Trip6 Thyroid receptor-interacting protein 6 in Mus musculus

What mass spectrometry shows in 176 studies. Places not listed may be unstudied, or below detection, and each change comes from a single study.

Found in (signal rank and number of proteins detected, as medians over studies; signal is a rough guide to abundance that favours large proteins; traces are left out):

glomeruli [rank 850 of 9700 (1 study)]
mesangial cells [rank 650 of 3500 (1 study)]
aorta [rank 940 of 4400 (3 studies, 370 to 2200)]
cancer-associated fibroblasts [rank 1100 of 5500 (1 study)]
Pfa1 cells [rank 960 of 4100 (1 study)]
small cell lung cancer cells [rank 1100 of 5700 (1 study)]
thoracic aorta [rank 1500 of 7900 (1 study)]
podocytes [rank 1300 of 5500 (2 studies, 1100 to 1400)]
kidney glomerulus [rank 1700 of 8800 (1 study)]
mIMCD-3 cells [rank 1500 of 5100 (2 studies, 1200 to 1800)]
iKras PDAC cells [rank 1600 of 5100 (1 study)]
glomerulus [rank 1600 of 5100 (4 studies, 900 to 2300)]
LM3 cells [rank 1800 of 5800 (1 study)]
reprogrammed hepatocytes [rank 1500 of 3800 (1 study)]
large intestine [rank 2100 of 7300 (1 study)]
embryonic fibroblasts [rank 2000 of 6400 (19 studies, middle half 1800 to 2700)]
lung [rank 2000 of 6500 (12 studies, middle half 1300 to 2300)]
paw skin [rank 2200 of 6900 (2 studies, 490 to 3800)]
aortic root [rank 1300 of 2400 (1 study)]
posterior presomitic mesoderm [rank 2300 of 7400 (1 study)]
kidney medullary cells [rank 1700 of 4200 (1 study)]
retinal progenitor cells [rank 1900 of 4700 (1 study)]
MEF cells [rank 2000 of 5100 (1 study)]
CLU177 cells [rank 1800 of 4100 (1 study)]
gonadal adipose tissue [rank 2300 of 6400 (1 study)]
lung fibroblasts [rank 2500 of 7100 (1 study)]
anterior presomitic mesoderm [rank 2500 of 7500 (1 study)]
Pfa1 embryonic fibroblasts [rank 1300 of 1900 (1 study)]
subcutaneous adipose tissue [rank 2800 of 8700 (1 study)]
somites [rank 2600 of 7500 (1 study)]
stomach [rank 2600 of 7700 (3 studies, 1600 to 2700)]
neural stem cells [rank 2500 of 6000 (2 studies, 1900 to 3000)]
ovary [rank 2700 of 6900 (2 studies, 2200 to 3200)]
spleen [rank 2800 of 7500 (5 studies, 2400 to 5500)]
epididymal white adipose tissue [rank 2700 of 6700 (2 studies, 2500 to 2900)]
kidney [rank 2500 of 5900 (17 studies, middle half 2100 to 2900)]
ML-1 cells [rank 2800 of 7000 (1 study)]
kidney tubules [rank 2700 of 6100 (2 studies, 2600 to 2700)]
visceral adipose tissue [rank 3200 of 8700 (1 study)]
pancreatic cancer cells [rank 2900 of 7100 (1 study)]
cortical astrocytes [rank 2800 of 6500 (1 study)]
embryo [rank 2600 of 5400 (2 studies, 1600 to 3500)]
heart [rank 2500 of 4700 (8 studies, middle half 2200 to 3000)]
lung adenocarcinoma cells [rank 2700 of 5500 (1 study)]
bEnd.3 cells [rank 2700 of 5300 (2 studies, 2500 to 2900)]
subcutaneous white adipose tissue [rank 3100 of 7100 (2 studies, 2400 to 3900)]
fibroblasts [rank 3100 of 6400 (2 studies, 2800 to 3300)]
NIH-3T3 cells [rank 3200 of 6800 (3 studies, 2600 to 3400)]
sciatic nerve [rank 3000 of 5800 (4 studies, 1900 to 4600)]
glomerular endothelial cells [rank 2500 of 4000 (1 study)]
colon [rank 3700 of 8800 (3 studies, 2700 to 4400)]
circle of Willis [rank 2500 of 4000 (1 study)]
calvarial osteoblasts [rank 2800 of 4800 (1 study)]
C2C12 cells [rank 3400 of 7200 (1 study)]
cardiac outflow tract [rank 3200 of 6200 (1 study)]
small intestine [rank 2900 of 5200 (1 study)]
E0771 cells [rank 3200 of 6000 (1 study)]
Hepa 1-6 cells [rank 3200 of 6100 (2 studies, 3000 to 3400)]
heart left ventricle [rank 3000 of 5100 (1 study)]
MH22a cells [rank 3300 of 6300 (1 study)]
primary myoblasts [rank 3300 of 6000 (1 study)]
pancreatic epithelial cells [rank 3200 of 5400 (1 study)]
pericytes [rank 3100 of 5000 (1 study)]
liver [rank 3600 of 6600 (15 studies, middle half 3000 to 4700)]
muscle stem cells [rank 3400 of 5900 (2 studies, 2800 to 3900)]
head [rank 3400 of 5800 (1 study)]
brain endothelial cells [rank 3400 of 5500 (1 study)]
right ventricle [rank 3200 of 5000 (2 studies, 3100 to 3400)]
embryonic stem cells [rank 3600 of 6200 (8 studies, middle half 2800 to 4400)]
colon epithelial cells [rank 3100 of 4700 (1 study)]
CD8+ T cells [rank 4000 of 7700 (1 study)]
neural progenitor cells [rank 3700 of 6300 (1 study)]
left ventricle [rank 3300 of 5200 (2 studies, 2900 to 3800)]
hepatocytes [rank 3900 of 7100 (2 studies, 3600 to 4200)]
B16-F10 cells [rank 4000 of 7400 (1 study)]
left atrium [rank 3500 of 5300 (2 studies)]
skeletal muscle [rank 4200 of 7500 (2 studies, 3400 to 5000)]
brown adipose tissue [rank 4100 of 7000 (2 studies, 4000 to 4100)]
intestine [rank 4400 of 7800 (2 studies, 3900 to 4800)]
right atrium [rank 3700 of 5500 (2 studies, 3600 to 3700)]
skin fibroblasts [rank 3700 of 5400 (1 study)]
liver sinusoidal endothelial cells [rank 4100 of 6500 (1 study)]
N9 microglia [rank 4100 of 6300 (1 study)]
AML12 cells [rank 4000 of 5800 (2 studies, 2800 to 5100)]
tenocytes [rank 4100 of 6200 (1 study)]
NSC-34 cells [rank 4200 of 6300 (1 study)]
embryo head [rank 4600 of 7400 (1 study)]
hepatoma cells [rank 4900 of 8600 (1 study)]
testis [rank 5100 of 8900 (2 studies, 4000 to 6300)]
adipose tissue [rank 4400 of 6500 (1 study)]
retina [rank 4900 of 7700 (1 study)]
pluripotent stem cells [rank 4700 of 7000 (1 study)]
mammary xenograft tumor (Homo sapiens with Mus musculus) [rank 5200 of 8100 (1 study)]

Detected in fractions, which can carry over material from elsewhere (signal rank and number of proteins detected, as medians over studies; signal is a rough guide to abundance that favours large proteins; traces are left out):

iKras PDAC cells, RNA-bound proteins (OOPS interface) [rank 560 of 2600 (1 study)]
RAW264.7 cells, phagosomes [rank 720 of 2800 (1 study)]
epiblast stem cells, chromatin [rank 1100 of 4000 (1 study)]
kidney, nuclear extract [rank 2000 of 7200 (1 study)]
lung, nuclear extract [rank 2100 of 7400 (1 study)]

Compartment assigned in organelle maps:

cytoplasm [liver]

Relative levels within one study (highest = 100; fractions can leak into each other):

mesangial cells 100, podocytes 34, glomerular endothelial cells 11
kidney 100, brain 64, liver 44
kidney 100, lung 74, large intestine 66, gonadal adipose tissue 55, down to brain 10
paw skin 100, sciatic nerve 5, dorsal root ganglion 3
fractions of 4T1 cells: small extracellular vesicles 100, blebbisomes 60, motile vesicles 47, large extracellular vesicles 36, down to 2800 g pellet 12

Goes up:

smooth muscle Srf knockout vs Cre-negative control [whole aorta of Srf-floxed mice treated with tamoxifen]: 1.7-fold (n=6)
mTOR inhibitor (5 days) vs normal E4.5 [single pre-implantation mouse embryos]: 2-fold (n=4)
Compound 27 Elovl1 inhibitor (5 days) vs vehicle [cytoplasmic fraction of bone marrow cells from INR leukemic mice co-cultured with bone marrow endothelial cells]: 2.6-fold (n=3)
Compound 27 Elovl1 inhibitor (7 days) vs vehicle [membrane fraction of bone marrow cells from INR leukemic mice co-cultured with bone marrow endothelial cells]: 2.1-fold (n=3)
4 weeks vs 1 week of age [brain of C57BL/6J mice]: 2.7-fold (n=9)
Lonp1 siRNA knockdown vs non-targeting siRNA, both in Clpp knockout cells [immortalized mouse embryonic fibroblasts]: 1.5-fold (n=3)
24 h of epiblast-like cell induction vs untreated [mouse embryonic stem cells (E14TG2a) differentiated towards epiblast-like cells]: 2.1-fold (n=4)
48 h of epiblast-like cell induction vs untreated [mouse embryonic stem cells (E14TG2a) differentiated towards epiblast-like cells]: 3.4-fold (n=4)
72 h of epiblast-like cell induction vs untreated [mouse embryonic stem cells (E14TG2a) differentiated towards epiblast-like cells]: 6.8-fold (n=4)
serum/LIF steady state vs 2iL ground state [mouse E14Tg2a embryonic stem cells]: quantified only in SL steady state (n=3)
epiblast-like stem cells (72 h) vs 2iL ground state [mouse E14Tg2a embryonic stem cells]: quantified only in EpiLSC (n=3)
2iL to serum/LIF for 1 day vs 2iL [mouse E14Tg2a embryonic stem cells]: quantified only in SL day 1 (n=3)
2iL to serum/LIF for 3 days vs 2iL [mouse E14Tg2a embryonic stem cells]: quantified only in SL day 3 (n=3)
2iL to serum/LIF for 7 days vs 2iL [mouse E14Tg2a embryonic stem cells]: quantified only in SL day 7 (n=3)
high-fat diet-induced obesity vs chow-fed control [inguinal white adipose tissue of adult male C57BL/6J mice]: 4.3-fold (n=5)
Slc33a1 knockout with empty vector vs Slc33a1 cDNA add-back [Slc33a1 knockout KPK mouse lung cancer cells]: 1.9-fold (n=3)
hepatocyte-specific Atg7 knockout vs control [cytoplasmic fraction of livers from 3-month-old C57BL/6 mice]: 2.1-fold
hepatocyte Atg7 knockout with p62 S351A vs control [cytoplasmic fraction of livers from 3-month-old C57BL/6 mice]: 2.8-fold
valinomycin vs vehicle [mouse NIH-3T3 fibroblasts]: 2.3-fold (n=3)

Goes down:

ZNG1 mutant vs wild type, both with Beng50 [cultured mouse cells with mutant ZNG1 vs cultured mouse cells with wild-type ZNG1]: 1.7-fold (n=4)
CYLD-deficient vs wild-type, day 4 of reprogramming [mouse embryonic fibroblasts and early iPSC colonies during reprogramming with Yamanaka factors]: 1.8-fold (n=3)
8 weeks high-fat diet vs 8 weeks regular chow [epididymal visceral white adipose tissue of mice]: 4.5-fold (n=5)
4 weeks high-fat diet then 4 weeks chow vs 8 weeks regular chow [epididymal visceral white adipose tissue of mice]: 4.8-fold (n=5)
48 h vs 0 h [mouse embryonic stem cell-derived gastruloids]: 1.7-fold (n=3)
Kras G12D induction (doxycycline 24 h) vs uninduced [RNA-crosslinked protein interface fraction (OOPS) of mouse iKras pancreatic ductal adenocarcinoma cells]: 1.7-fold (n=6)
4 weeks vs 1 week of age [liver of C57BL/6J mice]: 2.8-fold (n=10)
p62 T352A knock-in vs p62 wild type, both with hepatocyte Atg7 knockout [cytoplasmic fraction of livers from 3-month-old C57BL/6 mice]: 2.1-fold
tirapazamine-resistant subline (kept in 5 µM tirapazamine) vs parental line [mouse MH22a hepatoma cells]: 1.3-fold (n=3)
valinomycin with oleic acid vs valinomycin alone [mouse NIH-3T3 fibroblasts]: 2.2-fold (n=3)
zygotene vs leptotene spermatocytes [sorted male germ cells from mouse testis]: 9.1-fold (n=3)

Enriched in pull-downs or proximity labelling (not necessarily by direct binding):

BirA*-Roquin-1 pull-down vs BirA* alone [streptavidin pull-downs of BirA*-fusion proximity labeling in mouse embryonic fibroblasts (MEFs)]: 7.5-fold (n=4)
ATG7(2) pull-down vs empty vector pull-down [anti-FLAG pull-downs from Atg7 knockout mouse embryonic fibroblasts]: 3.1-fold (n=3)
BirA*-LPP proximity labelling vs BirA* alone [streptavidin pull-downs of biotinylated proteins from mouse im-PSC-C2 pancreatic fibroblasts]: quantified only in LPP bait (n=3)
BirA*-TRIP6 proximity labelling vs BirA* alone [streptavidin pull-downs of biotinylated proteins from mouse im-PSC-C2 pancreatic fibroblasts]: quantified only in TRIP6 bait (n=3)
anti-DDX41 pull-down from wild-type vs IgG control pull-down [anti-DDX41 or IgG immunoprecipitates from mouse retina]: 12-fold (n=4)

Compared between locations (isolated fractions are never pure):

MoVes vs small EVs [extracellular vesicles from mouse 4T1 breast cancer cells]: 1.8-fold lower (n=3)
kidney vs brain [Mus musculus]: 1.3-fold higher (n=2)
kidney vs liver, ZT4 [Mus musculus nuclear extract]: 4.6-fold higher (n=3)
kidney vs liver, ZT7 [Mus musculus nuclear extract]: 3.4-fold higher (n=3)
kidney vs liver, ZT10 [Mus musculus nuclear extract]: 3.7-fold higher (n=3)
liver vs brain [Mus musculus]: 1.5-fold lower (n=2)
lung vs liver, ZT7 [Mus musculus nuclear extract]: 3-fold higher (n=3)
lung vs liver, ZT10 [Mus musculus nuclear extract]: 6.2-fold higher (n=3)
mesangial cells vs endothelial cells [Mus musculus]: 9.5-fold higher (n=5)
nucleus vs whole cell input [mouse neural stem cells]: 1.8-fold lower (n=4)
podocytes vs endothelial cells [Mus musculus]: 3.2-fold higher (n=5)

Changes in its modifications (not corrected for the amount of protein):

S92 phosphorylation (Q9Z1Y4): HBSS starvation (1 h) vs fed DMEM, in ULK1-re-expressing cells [ULK1/ULK2 double knockout mouse embryonic fibroblasts]: 1.8-fold lower (n=5)
S92 phosphorylation (Q9Z1Y4): Fgfr2 lacking exon 18 fused to Bicc1 vs full-length Fgfr2 fused to Bicc1 [mouse NMuMG mammary epithelial cells stably expressing the indicated construct]: 2.4-fold lower (n=3)